mcrA, Methyl-coenzyme M reductase subunit alpha in Methanococcus maripaludis

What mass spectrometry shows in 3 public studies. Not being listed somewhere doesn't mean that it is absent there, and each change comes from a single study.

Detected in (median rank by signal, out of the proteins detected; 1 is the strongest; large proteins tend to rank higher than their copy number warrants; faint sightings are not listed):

- cultured cells | #4 of 730 (3 studies, 4 to 6)
- cultured cells (Methanococcus maripaludis with Desulfovibrio vulgaris) | #9 of 3000 (1 study)

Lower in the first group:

- syntrophic coculture of Methanococcus maripaludis and Desulfovibrio vulgaris | HR2 coculture sample 300 vs ancestral coculture | 3.1-fold (n=5)
- syntrophic coculture of Methanococcus maripaludis and Desulfovibrio vulgaris | HR2 coculture sample 1000 vs ancestral coculture | 5.4-fold (n=5)